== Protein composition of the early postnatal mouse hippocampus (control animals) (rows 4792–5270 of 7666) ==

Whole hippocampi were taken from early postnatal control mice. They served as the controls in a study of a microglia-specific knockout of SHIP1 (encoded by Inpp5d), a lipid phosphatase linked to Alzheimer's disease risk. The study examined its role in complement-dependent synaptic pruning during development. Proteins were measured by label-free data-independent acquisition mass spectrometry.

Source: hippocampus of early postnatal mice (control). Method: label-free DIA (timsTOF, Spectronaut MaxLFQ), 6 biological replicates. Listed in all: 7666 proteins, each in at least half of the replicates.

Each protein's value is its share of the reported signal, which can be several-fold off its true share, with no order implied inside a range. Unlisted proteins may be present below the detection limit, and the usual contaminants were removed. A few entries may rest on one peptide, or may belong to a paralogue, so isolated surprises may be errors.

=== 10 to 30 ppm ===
- Dctn5 (Dynactin subunit 5)
- Max (Protein max)
- Mob2 (MOB kinase activator 2)
- Plekha1 (Pleckstrin homology domain-containing family A member 1)
- Ppie (Peptidyl-prolyl cis-trans isomerase E)
- Pum2 (Pumilio homolog 2)
- Scrg1 (Scrapie-responsive protein 1)
- Sqor (Sulfide:quinone oxidoreductase, mitochondrial)
- Tmed4 (Transmembrane emp24 domain-containing protein 4)

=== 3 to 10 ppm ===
- 0610012G03Rik (RIKEN cDNA 0610012G03 gene)
- Aagab (Alpha- and gamma-adaptin-binding protein p34)
- Abcb10 (ATP-binding cassette sub-family B member 10, mitochondrial)
- Abhd17a (Alpha/beta hydrolase domain-containing protein 17A)
- Abhd3 (Phospholipase ABHD3)
- Abhd5 (1-acylglycerol-3-phosphate O-acyltransferase ABHD5)
- Acap3 (ArfGAP with coiled-coil, ankyrin repeat and PH domains 3)
- Acp6 (Lysophosphatidic acid phosphatase type 6)
- Acvr1 (Activin receptor type-1)
- Ada (Adenosine deaminase)
- Adcy5 (Adenylate cyclase type 5)
- Adi1 (Acireductone dioxygenase)
- Adora1 (Adenosine receptor A1)
- Adpgk (ADP-dependent glucokinase)
- Ahdc1 (Transcription factor Gibbin)
- Ahnak2 (AHNAK nucleoprotein 2)
- Ahsa2 (Activator of 90 kDa heat shock protein ATPase homolog 2)
- Akap8l (A-kinase anchor protein 8-like)
- Alpl (Alkaline phosphatase, tissue-nonspecific isozyme)
- Amacr (Alpha-methylacyl-CoA racemase)
- Amz2 (Archaemetzincin-2)
- Anapc7 (Anaphase-promoting complex subunit 7)
- Ap5z1 (AP-5 complex subunit zeta-1)
- Arb2a (Cotranscriptional regulator ARB2A)
- Arg2 (Arginase-2, mitochondrial)
- Arhgap17 (Rho GTPase-activating protein 17)
- Armcx2 (Armadillo repeat-containing X-linked protein 2)
- Ash2l (Set1/Ash2 histone methyltransferase complex subunit ASH2)
- Atl3 (Atlastin-3)
- Atp6v0a2 (V-type proton ATPase 116 kDa subunit a 2)
- Atxn3 (Ataxin-3)
- Atxn7l3b (Ataxin-7-like protein 3B)
- B4galnt1 (Beta-1,4 N-acetylgalactosaminyltransferase 1)
- B630019K06Rik (RIKEN cDNA B630019K06 gene)
- Bacc1 (BPTF-associated chromatin complex component 1)
- Bcl2l1 (Bcl-2-like protein 1)
- Bicd2 (Protein bicaudal D homolog 2)
- Birc2 (Baculoviral IAP repeat-containing protein 2)
- Bod1 (Biorientation of chromosomes in cell division protein 1)
- Borcs7 (BLOC-1-related complex subunit 7)
- Borcs8 (BLOC-1-related complex subunit 8)
- Brinp3 (BMP/retinoic acid-inducible neural-specific protein 3)
- Bscl2 (Seipin)
- C1qa (Complement C1q subcomponent subunit A)
- C3 (Complement C3)
- Ca10 (Carbonic anhydrase-related protein 10)
- Cacna1c (Voltage-dependent L-type calcium channel subunit alpha)
- Capn7 (Calpain-7)
- Casp7 (Caspase-7)
- Ccdc50 (Coiled-coil domain-containing protein 50)
- Cd38 (ADP-ribosyl cyclase/cyclic ADP-ribose hydrolase 1)
- Cdc123 (Translation initiation factor eIF2 assembly protein)
- Cdk18 (Cyclin-dependent kinase 18)
- Cep131 (Centrosomal protein of 131 kDa)
- Cep152 (Centrosomal protein of 152 kDa)
- Cers1 (Ceramide synthase 1)
- Chchd4 (Mitochondrial intermembrane space import and assembly protein 40)
- Chd5 (Chromodomain-helicase-DNA-binding protein 5)
- Ciao3 (Cytosolic iron-sulfur assembly component 3)
- Clgn (Calmegin)
- Clip4 (CAP-Gly domain-containing linker protein 4)
- Clptm1l (Lipid scramblase CLPTM1L)
- Cnot2 (CCR4-NOT transcription complex subunit 2)
- Cnot4 (CCR4-NOT transcription complex subunit 4)
- Cog3 (Conserved oligomeric Golgi complex subunit 3)
- Col19a1 (Collagen alpha-1(XIX) chain)
- Col1a2 (Collagen alpha-2(I) chain)
- Col6a1 (Collagen alpha-1(VI) chain)
- Commd1 (COMM domain-containing protein 1)
- Coq3 (Ubiquinone biosynthesis O-methyltransferase, mitochondrial)
- Coq4 (Ubiquinone biosynthesis protein COQ4 homolog, mitochondrial)
- Cp (Ceruloplasmin)
- Creb1 (Cyclic AMP-responsive element-binding protein 1)
- Crebbp (Histone lysine acetyltransferase CREBBP)
- Cry2 (Cryptochrome-2)
- Crybb1 (Beta-crystallin B1)
- Cth (Cystathionine gamma-lyase)
- Ctr9 (RNA polymerase-associated protein CTR9 homolog)
- Ctsh (Pro-cathepsin H)
- Ctu1 (Cytoplasmic tRNA 2-thiolation protein 1)
- Cul7 (Cullin-7)
- Cwc27 (Spliceosome-associated protein CWC27 homolog)
- Cyp20a1 (Cytochrome P450 20A1)
- Cyp2j9 (Cytochrome P450 CYP2J9)
- Cyp4x1 (Cytochrome P450 4X1)
- Cyp7b1 (Cytochrome P450 7B1)
- Cystm1 (Cysteine-rich and transmembrane domain-containing protein 1)
- Dab1 (Disabled homolog 1)
- Dab2 (Disabled homolog 2)
- Dcaf11 (DDB1- and CUL4-associated factor 11)
- Dcun1d2 (DCN1-like protein 2)
- Dcun1d3 (DCN1-like protein 3)
- Dcun1d4 (DCN1-like protein 4)
- Ddc (Aromatic-L-amino-acid decarboxylase)
- Ddx19b (RNA helicase)
- Ddx3y (ATP-dependent RNA helicase DDX3Y)
- Decr2 (Peroxisomal 2,4-dienoyl-CoA reductase [(3E)-enoyl-CoA-producing])
- Dennd2b (DENN domain-containing protein 2B)
- Dennd4c (DENN domain-containing protein 4C)
- Dennd5a (DENN domain-containing protein 5A)
- Dhrs13 (Dehydrogenase/reductase SDR family member 13)
- Dhrs7 (Dehydrogenase/reductase SDR family member 7)
- Dnaja4 (DnaJ homolog subfamily A member 4)
- Dnajb2 (DnaJ homolog subfamily B member 2)
- Dolpp1 (Dolichyldiphosphatase 1)
- Dpf1 (Zinc finger protein neuro-d4)
- Dph7 (Diphthine methyltransferase)
- Dusp23 (Dual specificity protein phosphatase 23)
- Dut (Deoxyuridine 5'-triphosphate nucleotidohydrolase)
- Dym (Dymeclin)
- Dynlt3 (Dynein light chain Tctex-type 3)
- Edf1 (Endothelial differentiation-related factor 1)
- Eef1akmt2 (EEF1A lysine methyltransferase 2)
- Eif4enif1 (Eukaryotic translation initiation factor 4E transporter)
- Emc10 (ER membrane protein complex subunit 10)
- ENSEMBL:ENSBTAP00000025008 (taurus) hypothetical protein)
- Entpd6 (Ectonucleoside triphosphate diphosphohydrolase 6)
- Eogt (EGF domain-specific O-linked N-acetylglucosamine transferase)
- Erbin (Erbin)
- Erf (ETS domain-containing transcription factor ERF)
- Erg28 (Ergosterol biosynthetic protein 28 homolog)
- Eri2 (ERI1 exoribonuclease 2)
- Eva1a (Protein eva-1 homolog A)
- Exosc9 (Exosome complex component RRP45)
- F11r (Junctional adhesion molecule A)
- Faim2 (Protein lifeguard 2)
- Fam168a (Protein FAM168A)
- Fam184b (Protein FAM184B)
- Fam234a (Protein FAM234A)
- Fam98c (Family with sequence similarity 98, member C)
- Fem1aa (Protein fem-1 homolog A-A)
- Fgfr1op2 (FGFR1 oncogene partner 2 homolog)
- Fkbp9 (Peptidyl-prolyl cis-trans isomerase FKBP9)
- Fmnl1 (Formin-like protein 1)
- Fndc3a (Fibronectin type-III domain-containing protein 3A)
- Frmd8 (FERM domain-containing protein 8)
- Frmpd3 (FERM and PDZ domain-containing 3)
- Frs2 (Fibroblast growth factor receptor substrate 2)
- Fundc2 (FUN14 domain-containing protein 2)
- Fuom (Fucose mutarotase)
- Fxyd1 (Phospholemman)
- Gab1 (GRB2-associated-binding protein 1)
- Gab2 (GRB2-associated-binding protein 2)
- Gabra4 (Gamma-aminobutyric acid receptor subunit alpha-4)
- Galnt1 (Polypeptide N-acetylgalactosaminyltransferase 1)
- Gar1 (H/ACA ribonucleoprotein complex subunit 1)
- Gatc (Glutamyl-tRNA(Gln) amidotransferase subunit C, mitochondrial)
- Gbp6 (Guanylate-binding protein 6)
- Gdpgp1 (GDP-D-glucose phosphorylase 1)
- Gfer (FAD-linked sulfhydryl oxidase ALR)
- Gm19410 (Predicted gene, 19410)
- Gne (Bifunctional UDP-N-acetylglucosamine 2-epimerase/N-acetylmannosamine kinase)
- Gnl3l (Guanine nucleotide-binding protein-like 3-like protein)
- Gnpda2 (Glucosamine-6-phosphate deaminase 2)
- Golph3 (Golgi phosphoprotein 3)
- Gosr2 (Golgi SNAP receptor complex member 2)
- Gpalpp1 (GPALPP motifs-containing protein 1)
- Gpkow (G-patch domain and KOW motifs-containing protein)
- Gpr17 (Uracil nucleotide/cysteinyl leukotriene receptor)
- Gramd4 (GRAM domain-containing protein 4)
- Grb14 (Growth factor receptor-bound protein 14)
- Grid2 (Glutamate receptor ionotropic, delta-2)
- Grm4 (Metabotropic glutamate receptor 4)
- Grsf1 (G-rich sequence factor 1)
- Gtf2f1 (General transcription factor IIF subunit 1)
- Gtf3c1 (General transcription factor 3C polypeptide 1)
- Gtf3c3 (General transcription factor IIIC, polypeptide 3)
- Gtf3c4 (General transcription factor 3C polypeptide 4)
- Gusb (Beta-glucuronidase)
- H1-0 (Histone H1.0)
- Hapln4 (Hyaluronan and proteoglycan link protein 4)
- Hopx (Homeodomain-only protein)
- Hpx (Hemopexin)
- Hscb (Iron-sulfur cluster co-chaperone protein HscB)
- Htra1 (Serine protease HTRA1)
- Hycc1 (Hyccin)
- Ifit1 (Antiviral innate immune response effector IFIT1)
- Ift140 (Intraflagellar transport protein 140 homolog)
- Ift74 (Intraflagellar transport protein 74 homolog)
- Ikbkb (Inhibitor of nuclear factor kappa-B kinase subunit beta)
- Il18 (Interleukin-18)
- Inpp5b (Type II inositol 1,4,5-trisphosphate 5-phosphatase)
- Isy1 (Pre-mRNA-splicing factor ISY1 homolog)
- Itga3 (Integrin alpha-3)
- Itga5 (Integrin alpha-5)
- Itgam (Integrin alpha-M)
- Iws1 (Protein IWS1 homolog)
- Jagn1 (Protein jagunal homolog 1)
- Jmy (Junction-mediating and -regulatory protein)
- Jph3 (Junctophilin-3)
- Kank3 (KN motif and ankyrin repeat domain-containing protein 3)
- Kcnab1 (Voltage-gated potassium channel subunit beta-1)
- Kcnb2 (Potassium voltage-gated channel subfamily B member 2)
- Kcnc2 (Voltage-gated potassium channel KCNC2)
- Kcnip2 (A-type potassium channel modulatory protein KCNIP2)
- Kcnj10 (ATP-sensitive inward rectifier potassium channel 10)
- Kcnj4 (Inward rectifier potassium channel 4)
- Kctd8 (BTB/POZ domain-containing protein KCTD8)
- Kdsr (3-ketodihydrosphingosine reductase)
- Kiaa0319l (Dyslexia-associated protein KIAA0319-like protein)
- Kpna2 (Importin subunit alpha-1)
- Lage3 (EKC/KEOPS complex subunit Lage3)
- Lgals3bp (Galectin-3-binding protein)
- Limk1 (LIM domain kinase 1)
- Lmf2 (Lipase maturation factor 2)
- Lrrc8d (Volume-regulated anion channel subunit LRRC8D)
- Lrrtm3 (Leucine-rich repeat transmembrane neuronal protein 3)
- Ltbp4 (Latent-transforming growth factor beta-binding protein 4)
- Luc7l3 (Luc7-like protein 3)
- Lztr1 (Leucine-zipper-like transcriptional regulator 1)
- Lzts3 (Leucine zipper putative tumor suppressor 3)
- Man1a2 (Mannosyl-oligosaccharide 1,2-alpha-mannosidase IB)
- Man2a2 (Alpha-mannosidase 2x)
- Mapk14 (Mitogen-activated protein kinase 14)
- Mapkap1 (Target of rapamycin complex 2 subunit MAPKAP1)
- Mcmbp (Mini-chromosome maintenance complex-binding protein)
- Mea1 (Male-enhanced antigen 1)
- Meak7 (MTOR-associated protein MEAK7)
- Mef2d (Myocyte-specific enhancer factor 2D)
- Mettl13 (eEF1A lysine and N-terminal methyltransferase)
- Mib1 (E3 ubiquitin-protein ligase MIB1)
- Micall1 (MICAL-like protein 1)
- Mid1ip1 (Mid1-interacting protein 1)
- Miga1 (Mitoguardin 1)
- Mindy1 (Ubiquitin carboxyl-terminal hydrolase MINDY-1)
- Mix23 (Protein MIX23)
- Mkln1 (Muskelin)
- Mobp (Myelin-associated oligodendrocyte basic protein)
- Morc3 (MORC family CW-type zinc finger protein 3)
- Mpv17 (Mitochondrial inner membrane protein Mpv17)
- Mrc1 (Macrophage mannose receptor 1)
- Mrpl18 (Large ribosomal subunit protein uL18m)
- Mrpl32 (Large ribosomal subunit protein bL32m)
- Mrpl55 (Large ribosomal subunit protein mL55)
- Mrps18b (Small ribosomal subunit protein mS40)
- Mrps36 (28S ribosomal protein S36, mitochondrial)
- mt-Co3 (Cytochrome c oxidase subunit 3)
- Mt-Cyb (Cytochrome b)
- Mterf2 (Transcription termination factor 2, mitochondrial)
- Mtif2 (Translation initiation factor IF-2, mitochondrial)
- Mtmr3 (Phosphatidylinositol-3-phosphate phosphatase)
- Mtpap (Poly(A) RNA polymerase, mitochondrial)
- Mtres1 (Mitochondrial transcription rescue factor 1)
- Mtrfr (Mitochondrial translation release factor in rescue)
- Mtss1 (Protein MTSS 1)
- Myl6b (Myosin light chain 6B)
- Nat14 (Probable N-acetyltransferase 14)
- Ncbp3 (Nuclear cap-binding protein subunit 3)
- Ndc1 (Nucleoporin NDC1)
- Ndn (Necdin)
- Nek9 (Serine/threonine-protein kinase Nek9)
- Nelfb (Negative elongation factor B)
- Nkrf (NF-kappa-B-repressing factor)
- Nol9 (Polynucleotide 5'-hydroxyl-kinase NOL9)
- Nolc1 (Nucleolar and coiled-body phosphoprotein 1)
- Npepl1 (Probable aminopeptidase NPEPL1)
- Nqo1 (NAD(P)H dehydrogenase [quinone] 1)
- Nqo2 (Ribosyldihydronicotinamide dehydrogenase [quinone])
- Nrip3 (Nuclear receptor-interacting protein 3)
- Nt5dc2 (5'-nucleotidase domain-containing 2)
- Nt5e (5'-nucleotidase)
- Ntsr2 (Neurotensin receptor type 2)
- Nub1 (NEDD8 ultimate buster 1)
- Nup160 (Nuclear pore complex protein Nup160)
- Nup188 (Nucleoporin NUP188)
- Nup35 (Nucleoporin NUP35)
- Nup43 (Nucleoporin Nup43)
- Nvl (Nuclear valosin-containing protein-like)
- Nyap1 (Neuronal tyrosine-phosphorylated phosphoinositide-3-kinase adapter 1)
- Optn (Optineurin)
- Osbpl3 (Oxysterol-binding protein)
- Oxa1l (Mitochondrial inner membrane protein OXA1L)
- Pald1 (Paladin)
- Pank2 (Pantothenate kinase 2, mitochondrial)
- Parg (Poly(ADP-ribose) glycohydrolase)
- Parl (Presenilin-associated rhomboid-like protein, mitochondrial)
- Parva (Alpha-parvin)
- Pcbp4 (Poly(rC)-binding protein 4)
- Pcmtd1 (Protein-L-isoaspartate O-methyltransferase domain-containing protein 1)
- Pcmtd2 (Protein-L-isoaspartate O-methyltransferase domain-containing protein 2)
- Pdcl3 (Phosducin-like protein 3)
- Pde4a (3',5'-cyclic-AMP phosphodiesterase 4A)
- Pdgfra (Platelet-derived growth factor receptor alpha)
- Pds5a (Sister chromatid cohesion protein PDS5 homolog A)
- Pex3 (Peroxisomal biogenesis factor 3)
- Pex6 (Peroxisomal ATPase PEX6)
- Pfkfb4 (6-phosphofructo-2-kinase/fructose-2,6-bisphosphatase 4)
- Phf14 (PHD finger protein 14)
- Phyh (Phytanoyl-CoA dioxygenase, peroxisomal)
- Pin4 (Peptidyl-prolyl cis-trans isomerase NIMA-interacting 4)
- Pip4p2 (Type 2 phosphatidylinositol 4,5-bisphosphate 4-phosphatase)
- Pip5k1a (Phosphatidylinositol 4-phosphate 5-kinase type-1 alpha)
- Pir (Pirin)
- Pkia (cAMP-dependent protein kinase inhibitor alpha)
- Pkig (cAMP-dependent protein kinase inhibitor gamma)
- Pkn2 (Serine/threonine-protein kinase N2)
- Pkp2 (Plakophilin-2)
- Pld2 (Phospholipase D2)
- Plekha6 (Pleckstrin homology domain-containing family A member 6)
- Plod3 (Multifunctional procollagen lysine hydroxylase and glycosyltransferase LH3)
- Pltp (Phospholipid transfer protein)
- Plxdc2 (Plexin domain-containing protein 2)
- Plxnb3 (Plexin-B3)
- Pnpla6 (Patatin-like phospholipase domain-containing protein 6)
- Polr2e (DNA-directed RNA polymerases I, II, and III subunit RPABC1)
- Polr2i (DNA-directed RNA polymerase II subunit RPB9)
- Popdc3 (Popeye domain-containing protein 3)
- Ppil3 (Peptidyl-prolyl cis-trans isomerase-like 3)
- Ppp1r10 (Serine/threonine-protein phosphatase 1 regulatory subunit 10)
- Ppp1r11 (E3 ubiquitin-protein ligase PPP1R11)
- Ppp1r14b (Protein phosphatase 1 regulatory subunit 14B)
- Ppp1r16b (Protein phosphatase 1 regulatory inhibitor subunit 16B)
- Ppp2r2b (Serine/threonine-protein phosphatase 2A 55 kDa regulatory subunit B beta isoform)
- Ppp4r3a (Serine/threonine-protein phosphatase 4 regulatory subunit 3A)
- Prkcz (Protein kinase C zeta type)
- Prox1 (Prospero homeobox protein 1)
- Prpf38a (Pre-mRNA-splicing factor 38A)
- Psme4 (Proteasome activator complex subunit 4)
- Ptdss2 (Phosphatidylserine synthase 2)
- Ptpn2 (Tyrosine-protein phosphatase non-receptor type 2)
- Ptpn6 (Tyrosine-protein phosphatase non-receptor type 6)
- Ptprk (Protein-tyrosine-phosphatase)
- Q5EBG8 (Uncharacterized protein C1orf50 homolog)
- Q8K207 (Uncharacterized protein C1orf21 homolog)
- Q8R092 (Protein C1orf43 homolog)
- Q922M7 (Ashwin)
- Q9D9H8 (Mitochondrial protein C2orf69 homolog)
- Rab22a (Ras-related protein Rab-22A)
- Rabggtb (Geranylgeranyl transferase type-2 subunit beta)
- Ralgps1 (Ras-specific guanine nucleotide-releasing factor RalGPS1)
- Ralgps2 (Ras-specific guanine nucleotide-releasing factor RalGPS2)
- Rasgef1a (RasGEF domain family, member 1A)
- Rasip1 (Ras-interacting protein 1)
- Rbfox1 (RNA binding protein fox-1 homolog 1)
- Rc3h1 (Roquin-1)
- Rc3h2 (Roquin-2)
- Rell2 (RELT-like protein 2)
- Rfx3 (Transcription factor RFX3)
- Rhoc (Rho-related GTP-binding protein RhoC)
- Riox1 (Ribosomal oxygenase 1)
- Rnaset2a/Rnaset2b (Ribonuclease T2-A)
- Rnf114 (E3 ubiquitin-protein ligase RNF114)
- Rnf7 (RING-box protein 2)
- Rock1 (Rho-associated protein kinase 1)
- Rpgr (X-linked retinitis pigmentosa GTPase regulator)
- Rrm2b (Ribonucleoside-diphosphate reductase subunit M2 B)
- Rspry1 (RING finger and SPRY domain-containing protein 1)
- Rsrc2 (Arginine/serine-rich coiled-coil protein 2)
- Rtn4rl1 (Reticulon-4 receptor-like 1)
- Saraf (Store-operated calcium entry-associated regulatory factor)
- Satb2 (DNA-binding protein SATB2)
- Scd2 (Stearoyl-CoA desaturase 2)
- Scly (Selenocysteine lyase)
- Scpep1 (Retinoid-inducible serine carboxypeptidase)
- Sdf2 (Stromal cell-derived factor 2)
- Sepsecs (O-phosphoseryl-tRNA(Sec) selenium transferase)
- Serinc1 (Serine incorporator 1)
- Sh3bgrl2 (SH3 domain-binding glutamic acid-rich-like protein 2)
- Shf (SH2 domain-containing adapter protein F)
- Sipa1l2 (Signal-induced proliferation-associated 1-like protein 2)
- Slc20a2 (Sodium-dependent phosphate transporter 2)
- Slc25a14 (Brain mitochondrial carrier protein 1)
- Slc31a1 (High affinity copper uptake protein 1)
- Slc35a4 (Probable UDP-sugar transporter protein SLC35A4)
- Slc7a8 (Large neutral amino acids transporter small subunit 2)
- Slco3a1 (Solute carrier organic anion transporter family member 3A1)
- Slit2 (Slit homolog 2 protein)
- Smdt1 (Essential MCU regulator, mitochondrial)
- Smg8 (Nonsense-mediated mRNA decay factor SMG8)
- Smndc1 (Survival of motor neuron-related-splicing factor 30)
- Smpd4 (Sphingomyelin phosphodiesterase 4)
- Smug1 (Single-strand selective monofunctional uracil DNA glycosylase)
- Snx18 (Sorting nexin-18)
- Sod3 (Extracellular superoxide dismutase [Cu-Zn])
- Sord (Sorbitol dehydrogenase)
- Spart (Spartin)
- Spata2l (Spermatogenesis-associated protein 2-like protein)
- Spats2 (Spermatogenesis-associated serine-rich protein 2)
- Spns1 (Protein spinster homolog 1)
- Sppl2b (Signal peptide peptidase-like 2B)
- Spred1 (Sprouty-related, EVH1 domain-containing protein 1)
- Spryd3 (SPRY domain-containing 3)
- Srp19 (Signal recognition particle 19 kDa protein)
- Srrm1 (Serine/arginine repetitive matrix protein 1)
- Srsf12 (Serine/arginine-rich-splicing factor 12)
- Stard3nl (STARD3 N-terminal-like protein)
- Stard7 (StAR-related lipid transfer protein 7, mitochondrial)
- Stat5b (Signal transducer and activator of transcription 5B)
- Stk32c (Serine/threonine-protein kinase 32C)
- Stn1 (CST complex subunit STN1)
- Sts (Steryl-sulfatase)
- Stx4 (Syntaxin-4)
- Sugp1 (SURP and G-patch domain-containing protein 1)
- Sumf2 (Inactive C-alpha-formylglycine-generating enzyme 2)
- Syndig1 (Synapse differentiation-inducing gene protein 1)
- Tatdn1 (Deoxyribonuclease TATDN1)
- Tbc1d1 (TBC1 domain family member 1)
- Tbc1d25 (TBC1 domain family member 25)
- Tbc1d7 (TBC1 domain family member 7)
- Tdrd7 (Tudor domain-containing protein 7)
- Tha1 (L-threonine aldolase)
- Thoc6 (THO complex subunit 6 homolog)
- Thoc7 (THO complex subunit 7 homolog)
- Thsd7b (Thrombospondin type-1 domain-containing protein 7B)
- Thumpd3 (tRNA (guanine(6)-N(2))-methyltransferase THUMP3)
- Tmed5 (Transmembrane emp24 domain-containing protein 5)
- Tmeff2 (Tomoregulin-2)
- Tmem167a (Protein kish-A)
- Tmem205 (Transmembrane protein 205)
- Tmem214 (Transmembrane protein 214)
- Tmem254 (Transmembrane protein 254)
- Tmem50b (Transmembrane protein 50B)
- Tmem68 (DGAT1/2-independent enzyme synthesizing storage lipids)
- Tmem87a (Transmembrane protein 87A)
- Tmsb15b1 (Thymosin beta)
- Tmub1 (Transmembrane and ubiquitin-like domain-containing protein 1)
- Tnip1 (TNFAIP3-interacting protein 1)
- Tor1a (Torsin-1A)
- Tpd52l1 (Tumor protein D53)
- Tpgs1 (Tubulin polyglutamylase complex subunit 1)
- Tpgs2 (Tubulin polyglutamylase complex subunit 2)
- Trak1 (Trafficking kinesin-binding protein 1)
- Trim25 (E3 ubiquitin/ISG15 ligase TRIM25)
- Triqk (Triple QxxK/R motif-containing protein)
- Trmt1 (tRNA (guanine(26)-N(2))-dimethyltransferase)
- Trmt10c (tRNA methyltransferase 10 homolog C)
- Trmt6 (tRNA (adenine(58)-N(1))-methyltransferase non-catalytic subunit TRM6)
- Trmu (Mitochondrial tRNA-specific 2-thiouridylase 1)
- Tspan6 (Tetraspanin-6)
- Tspyl5 (Testis-specific Y-encoded-like protein 5)
- Ttc38 (Tetratricopeptide repeat protein 38)
- Tut7 (Terminal uridylyltransferase 7)
- Ubac2 (Ubiquitin-associated domain-containing protein 2)
- Ubap1 (Ubiquitin-associated protein 1)
- Ube2j1 (Ubiquitin-conjugating enzyme E2 J1)
- Ubl3 (Ubiquitin-like protein 3)
- Ubxn4 (UBX domain-containing protein 4)
- Uckl1 (Uridine-cytidine kinase-like 1)
- Ufsp1 (Ufm1-specific protease 1)
- Unc45a (Protein unc-45 homolog A)
- Uqcc2 (Ubiquinol-cytochrome c reductase complex assembly factor 2)
- Usp13 (Ubiquitin carboxyl-terminal hydrolase 13)
- Usp20 (Ubiquitin carboxyl-terminal hydrolase 20)
- Usp35 (Ubiquitin-specific peptidase 35)
- Usp54 (Ubiquitin carboxyl-terminal hydrolase 54)
- Vamp4 (Vesicle-associated membrane protein 4)
- Vhl (von Hippel-Lindau disease tumor suppressor)
- Vkorc1 (Vitamin K epoxide reductase complex subunit 1)
- Vma22 (Vacuolar ATPase assembly protein VMA22)
- Vmp1 (Vacuole membrane protein 1)
- Vps26c (Vacuolar protein sorting-associated protein 26C)
- Wdr18 (WD repeat-containing protein 18)
- Wdr33 (pre-mRNA 3' end processing protein WDR33)
- Wwc2 (Protein WWC2)
- Xrcc5 (X-ray repair cross-complementing protein 5)
- Yif1b (Protein YIF1B)
- Yjefn3 (YjeF N-terminal domain-containing protein 3)
- Ypel5 (Protein yippee-like 5)
- Ythdf1 (YTH domain-containing family protein 1)
- Zc3h14 (Zinc finger CCCH domain-containing protein 14)
- Zc3hc1 (Zinc finger C3HC-type protein 1)
- Zfp512b (Zinc finger protein 512B)
- Zfpl1 (Zinc finger protein-like 1)
- Zhx3 (Zinc fingers and homeoboxes protein 3)
- Zmpste24 (CAAX prenyl protease 1 homolog)
- Znf622 (Cytoplasmic 60S subunit biogenesis factor ZNF622)
- Znf706 (Zinc finger protein 706)
- Znfx1 (NFX1-type zinc finger-containing protein 1)
- Zng1 (Zinc-regulated GTPase metalloprotein activator 1)
- Znrf2 (E3 ubiquitin-protein ligase ZNRF2)